== LOC542530 – Chlorophyll a-b binding protein, chloroplastic, Zea mays ==

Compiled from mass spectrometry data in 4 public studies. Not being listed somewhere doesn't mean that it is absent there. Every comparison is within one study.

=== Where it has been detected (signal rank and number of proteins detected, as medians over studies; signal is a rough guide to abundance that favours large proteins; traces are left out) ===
  leaf [no. 160 of 1400 (2 studies, 25 to 300)]
  root [no. 3700 of 5200 (1 study)]

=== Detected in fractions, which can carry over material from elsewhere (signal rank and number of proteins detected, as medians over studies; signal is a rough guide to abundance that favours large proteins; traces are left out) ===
  leaf, depleted of abundant proteins [no. 420 of 2100 (1 study)]

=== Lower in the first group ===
  PEG osmotic stress vs control in tolerant line — leaves of popcorn maize seedlings of the osmotic-tolerant inbred line 1824-2 — 6.7× (n=3)
  PEG osmotic stress vs control in sensitive line — leaves of popcorn maize seedlings of the osmotic-sensitive inbred line 1877-3 — 7.8× (n=3)